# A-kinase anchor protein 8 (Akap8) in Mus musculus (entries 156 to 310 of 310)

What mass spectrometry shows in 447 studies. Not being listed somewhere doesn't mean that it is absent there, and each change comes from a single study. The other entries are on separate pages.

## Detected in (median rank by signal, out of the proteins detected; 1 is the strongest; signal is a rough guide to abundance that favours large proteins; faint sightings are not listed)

cardiac outflow tract  #2600 of 6200 (1 study)
paw skin  #2800 of 6900 (2 studies)
KPK cells  #2000 of 3700 (1 study)
heart left ventricle  #2400 of 5100 (1 study)
MPC3 cells  #1700 of 2500 (1 study)
3T3-L1 adipocytes  #1900 of 3000 (1 study)
sublingual gland  #2200 of 3900 (1 study)
forebrain excitatory neurons  #2400 of 4700 (1 study)
small intestine  #2700 of 6000 (2 studies, 1800 to 3700)
cecum  #2300 of 4200 (1 study)
muscle  #2100 of 3500 (1 study)
colon  #3200 of 8200 (4 studies, 2500 to 4400)
macrophages  #2600 of 5500 (2 studies, 2300 to 3000)
forebrain  #3100 of 7600 (1 study)
intestinal epithelial cells  #3000 of 7300 (1 study)
cultured microglia  #3000 of 7000 (1 study)
peritoneal macrophages  #3000 of 6800 (1 study)
astrocytes  #2900 of 6200 (1 study)
neural retina  #2900 of 6200 (2 studies, 2200 to 3600)
Paneth cells  #2500 of 4600 (1 study)
late 2-cell embryo  #2700 of 5200 (2 studies, 2600 to 2700)
bone marrow-derived dendritic cells  #2100 of 3200 (1 study)
Paneth cells (Mus musculus with Salmonella enterica)  #2500 of 4600 (1 study)
skeletal muscle  #2700 of 5200 (4 studies, 2400 to 3100)
Hoxb8-derived macrophages  #2700 of 5100 (2 studies, 2600 to 2700)
lung  #2900 of 6300 (15 studies, middle half 2400 to 3300)
gastric epithelial cells  #2500 of 4400 (1 study)
liver endothelial cells  #2400 of 4100 (1 study)
liver  #2900 of 6000 (36 studies, middle half 2300 to 3600)
diaphragm  #3000 of 6100 (1 study)
liver-recruited macrophages  #2600 of 4600 (1 study)
bEnd.3 cells  #2800 of 5300 (2 studies, 2300 to 3300)
femur  #3000 of 6200 (1 study)
left ventricle  #2700 of 4900 (1 study)
cortical astrocytes  #3100 of 6500 (1 study)
brain endothelial cells  #2900 of 5500 (3 studies, 2500 to 3300)
Y1 cells  #2300 of 3400 (1 study)
cerebral cortex  #3200 of 6600 (5 studies, 1200 to 3500)
preosteoclasts  #3000 of 5600 (1 study)
GT1-7 cells  #2400 of 3700 (1 study)
pancreatic islets  #3300 of 7000 (4 studies, 1800 to 4700)
stomach  #3500 of 7700 (3 studies, 3400 to 4800)
lung adenocarcinoma cells  #3000 of 5500 (1 study)
pelvis  #3200 of 6100 (1 study)
submandibular gland  #2500 of 3900 (1 study)
lung fibroblasts  #3400 of 7100 (1 study)
colon (Mus musculus with Citrobacter rodentium)  #2800 of 4700 (1 study)
gonadal adipose tissue  #3300 of 6400 (1 study)
kidney tubules  #3300 of 6100 (2 studies, 3100 to 3400)
reprogrammed hepatocytes  #2600 of 3800 (1 study)
striatum  #4000 of 8800 (1 study)
soleus muscle  #3000 of 4800 (1 study)
bone marrow neutrophils  #2800 of 4200 (1 study)
spinal cord macrophages  #4000 of 8400 (1 study)
epididymal white adipose tissue  #3000 of 4800 (3 studies, 2900 to 4300)
spinal cord stem cell cultures  #3100 of 4900 (1 study)
forearm bone  #3500 of 6400 (1 study)
cerebellum  #3500 of 6200 (4 studies, 1800 to 4300)
sciatic nerve  #3700 of 6800 (2 studies, 2600 to 4800)
calvarial osteoblasts  #3200 of 4800 (1 study)
heart  #3200 of 4900 (10 studies, middle half 2700 to 3300)
left atrium  #3400 of 5300 (2 studies, 3300 to 3400)
γδT17 cells  #3600 of 6100 (1 study)
hippocampus  #3500 of 5500 (4 studies, 2600 to 4400)
brain  #4000 of 7100 (10 studies, middle half 3300 to 4500)
hypothalamus  #4000 of 7100 (3 studies, 3700 to 4900)
subcutaneous white adipose tissue  #4000 of 7100 (2 studies, 3300 to 4700)
thoracic aorta  #4200 of 7900 (1 study)
MIN6 cells  #4300 of 8300 (1 study)
gonadal white adipocytes  #4200 of 7600 (1 study)
right atrium  #3500 of 5500 (2 studies, 3500 to 3600)
brown adipose tissue  #3700 of 6000 (3 studies, 2800 to 5100)
thalamus  #4600 of 8800 (1 study)
right ventricle  #3500 of 5100 (1 study)
spinal cord  #4200 of 6900 (1 study)
pancreas  #4600 of 7400 (2 studies, 4200 to 5000)
hippocampal neurons  #4900 of 8000 (1 study)
subcutaneous adipose tissue  #5400 of 8700 (1 study)
visceral adipose tissue  #5500 of 8700 (1 study)

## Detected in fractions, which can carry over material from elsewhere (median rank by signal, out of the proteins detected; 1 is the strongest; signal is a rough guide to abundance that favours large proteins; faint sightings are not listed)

induced regulatory T cells, cell surface  #220 of 2400 (1 study)
iKras PDAC cells, RNA-bound proteins (OOPS interface)  #220 of 2200 (1 study)
embryonic stem cells, chromatin  #340 of 3500 (5 studies, 120 to 900)
early differentiated embryonic stem cells, chromatin  #400 of 4200 (1 study)
liver, nucleus  #410 of 2800 (1 study)
epiblast stem cells, chromatin  #520 of 4000 (1 study)
brain, pericentric heterochromatin  #470 of 2800 (1 study)
brain, nucleus  #510 of 3100 (1 study)
liver, pericentric heterochromatin  #540 of 2100 (1 study)
C2C12 cells, nucleus  #900 of 5800 (1 study)
embryonic stem cells, mitotic chromosomes  #780 of 3100 (1 study)
embryonic stem cells, nucleus  #920 of 4200 (3 studies, 480 to 1000)
embryonic stem cells, cytosol  #950 of 3300 (1 study)
pluripotent stem cells, chromatin  #1400 of 5600 (1 study)
kidney, nuclear extract  #1600 of 7200 (1 study)
bone marrow, cytoplasm  #1700 of 7300 (1 study)
liver, nuclear extract  #1800 of 6500 (1 study)

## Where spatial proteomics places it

nucleus, including nuclear pore complex  cortical neurons
nucleus  liver

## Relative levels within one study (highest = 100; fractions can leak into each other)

mesangial cells 100, glomerular endothelial cells 82, podocytes 41
thymus 100, spleen 65
morula 100, 8-cell embryo 88, blastocyst 79, 4-cell embryo 73, down to late 1-cell embryo 5
microglia 100, BV-2 cells 31, cultured microglia 14
kidney 100, small intestine 86, liver 76, bone marrow 71, down to brain 29
fractions of neural stem cells: nucleus 100, cytosol 47, whole 43

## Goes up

blastocysts from C57BL/6J female x PWK/PhJ male mice, cultured in vitro from 8-cell embryos vs full-grown oocytes of C57BL/6J female mice | blastocyst vs full-grown oocyte | 74-fold (n=2)
mouse C3H10T1/2 cells | Acly shRNA knockdown vs control | 1.5-fold (n=3)
EpCAM+ colonic epithelial cells sorted from distal colon of C57BL/6 mice | wild-type C. rodentium-attached cells (6 dpi) vs uninfected | 1.5-fold (n=3)
immortalized mouse macrophages (wild type) | LPS (6 h) vs untreated | 1.7-fold (n=3)
intestinal epithelial cells isolated from the colon of mice | wild-type Citrobacter rodentium infection vs uninfected | 1.4-fold (n=2)
mouse oocytes and preimplantation embryos | late 2-cell embryo vs late 1-cell embryo | 9.6-fold (n=3)
allograft tumors of mouse melanoma cells grown in C57BL/6 mice | Ndufs4 knockout vs non-targeting control | 1.4-fold (n=4)
oocyte-like cells (mini-oocytes) induced in culture from mouse embryonic stem cells vs fully grown oocytes collected from ovaries of mice | 4F mini-oocytes (day 21) vs in vivo fully grown oocytes | 12-fold (n=3)
oocyte-like cells (mini-oocytes) induced in culture from mouse embryonic stem cells vs fully grown oocytes collected from ovaries of mice | 8F mini-oocytes (day 21) vs in vivo fully grown oocytes | 10-fold (n=3)

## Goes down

brain of C57BL/6J mice | 4 weeks vs 1 week of age | 1.9-fold (n=9)
neutrophils differentiated from mouse Hoxb8 cells for 4 days vs mouse Hoxb8 cell-derived progenitors, before differentiation | day 4 neutrophils vs day 0 progenitors, control cells | 2.9-fold (n=3)
mini-gut organoids grown from mouse Lgr5+ intestinal stem cells in Matrigel | differentiated enterocyte-like state (Wnt inhibition with IWP-2) vs crypt-like state (Wnt stimulation with CHIR99021) | 1.7-fold (n=3)
mini-gut organoids grown in Matrigel from mouse Lgr5+ intestinal stem cells | differentiated (Wnt inhibition, IWP-2) vs crypt-like (Wnt stimulation, CHIR99021) | 1.7-fold (n=3)
kidney of C57BL/6J mice | 4 weeks vs 1 week of age | 1.8-fold (n=10)
whole lenses of postnatal day 1 C57BL/6J mice vs whole lenses of embryonic day 15.5 C57BL/6J mice | postnatal day 1 vs embryonic day 15.5, wild type | 1.6-fold (n=3)
mouse macrophages in culture | Neisseria OMVs (50 µg/mL, 24 h) vs PBS | 1.5-fold (n=3)
mouse NIH-3T3 fibroblasts | valinomycin with oleic acid vs valinomycin alone | 2.7-fold (n=3)
oocytes isolated from mouse ovaries | postnatal day 15 vs day 10 | 6.8-fold (n=6)
primary hepatocytes isolated from liver of adult male C57BL/6NTac mice and 2D-cultured vs liver of adult male C57BL/6NTac mice | 24 h 2D culture of primary hepatocytes vs whole liver | 2.5-fold (n=8)
retina of Gpatch11 wild-type and mutant mice, total lysate (input) | homozygous Gpatch11 exon 4 deletion mutant vs wild type | 2.1-fold (n=4)
sorted male germ cells from mouse testis | zygotene vs leptotene spermatocytes | 1.6-fold (n=3)

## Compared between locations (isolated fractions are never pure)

Mus musculus | brain capillary fraction vs whole brain lysate | 2.8-fold higher (n=4)
Mus musculus | isolated brain endothelial cells vs full brain tissue | 2.8-fold higher (n=4)
Mus musculus | GFP-positive interneurons vs GFP-negative cells, both sham | 1.7-fold higher (n=6)
Mus musculus | dorsal spinal cord vs dorsal root ganglia | 1.7-fold higher (n=6)
Mus musculus | kidney vs brain | 1.5-fold higher (n=2)
Mus musculus nuclear extract | lung vs liver, ZT7 | 2-fold lower (n=3)
mouse neural stem cells | nucleus vs whole cell input | 2.3-fold higher (n=4)
mouse neural stem cells | nucleus vs cytosol | 2.1-fold higher (n=4)
Mus musculus | podocytes vs endothelial cells | 2-fold lower (n=5)
Mus musculus | outer nuclear layer vs photoreceptor segments, in control mice | 17-fold higher (n=6)
Mus musculus T-cell blasts | TIS vs parental cell lysate | 1200-fold lower (n=3)
Mus musculus T-cell blasts | exosomes vs parental cell lysate | 15-fold lower (n=3)
Mus musculus T-cell blasts | TIS vs parental cell lysate | quantified only in CD8 T cells (n=3)
Mus musculus T-cell blasts | exosomes vs parental cell lysate | 3.1-fold lower (n=3)

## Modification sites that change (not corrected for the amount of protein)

S114 phosphorylation (Q9DBR0): mouse Ba/F3 pro-B cells expressing JAK2 | JAK2 V617F vs wild-type JAK2, both untreated | 2.9-fold lower (n=4)
S201 phosphorylation (Q9DBR0): mouse 3T3-L1 adipocytes differentiated in culture | insulin (100 nM, 10 min) vs no insulin, in control cells | quantified only in control insulin (n=6)
S201 phosphorylation (Q9DBR0): mouse 3T3-L1 adipocytes differentiated in culture | insulin (100 nM, 10 min) vs no insulin, in dexamethasone-treated cells | 9.4-fold higher (n=4)
S201 phosphorylation (Q9DBR0): mouse 3T3-L1 adipocytes differentiated in culture | dexamethasone vs untreated, both insulin-stimulated | 2.2-fold higher (n=4)
S201 phosphorylation (Q9DBR0): mouse Ba/F3 pro-B cells expressing JAK2 | EPO vs untreated, wild-type JAK2 | 2.3-fold higher (n=4)
S201 phosphorylation (Q9DBR0): mouse Ba/F3 pro-B cells expressing JAK2 | ruxolitinib and EPO vs EPO alone, wild-type JAK2 | 5.8-fold lower (n=4)
S320 phosphorylation (Q9DBR0): quiescent primary lung fibroblasts from mice, grown to confluence in culture | 32 °C vs 37 °C, both in 350 mOsm/l medium | 1.4-fold higher (n=2)
S325 phosphorylation (Q9DBR0): ULK1/ULK2 double knockout mouse embryonic fibroblasts | HBSS starvation (1 h) vs fed DMEM, in ULK1-re-expressing cells | 1.9-fold lower (n=5)
S336 phosphorylation (Q9DBR0): mouse Ba/F3 pro-B cells expressing JAK2 | JAK2 V617F vs wild-type JAK2, both untreated | quantified only in V617F untreated (n=4)
S453 phosphorylation (Q9DBR0): mouse 3T3-L1 adipocytes differentiated in culture | chronic insulin vs untreated, both insulin-stimulated | 1.5-fold higher (n=4)
S453 phosphorylation (Q9DBR0): mouse 3T3-L1 adipocytes differentiated in culture | dexamethasone vs untreated, both insulin-stimulated | 1.6-fold higher (n=4)
S453 phosphorylation (Q9DBR0): mouse 3T3-L1 adipocytes differentiated in culture | dexamethasone vs untreated, both unstimulated | 1.7-fold higher (n=4)
S634 phosphorylation (Q9DBR0): quiescent primary lung fibroblasts from mice, grown to confluence in culture | 450 mOsm/l medium vs 350 mOsm/l control, both at 37 °C | 1.4-fold higher (n=2)
S72 phosphorylation (Q9DBR0): Erk1-knockout, Erk2-null mouse embryonic stem cells expressing analogue-sensitive Erk2 Q103A and inducible cRAF-ErT2 | 4OHT induction of cRAF-ErT2 (2 h) vs non-induced, both with DMSO | 1.5-fold higher (n=3)
S72 phosphorylation (Q9DBR0): Erk1-knockout, Erk2-null mouse embryonic stem cells expressing analogue-sensitive Erk2 Q103A and inducible cRAF-ErT2 | 1-NM-PP1 vs DMSO pretreatment, both with 4OHT induction | 1.3-fold lower (n=3)
T552 phosphorylation (Q9DBR0): mouse embryonic stem cells (E14TG2a) differentiated towards epiblast-like cells | 72 h of epiblast-like cell induction vs untreated | 1.8-fold lower (n=4)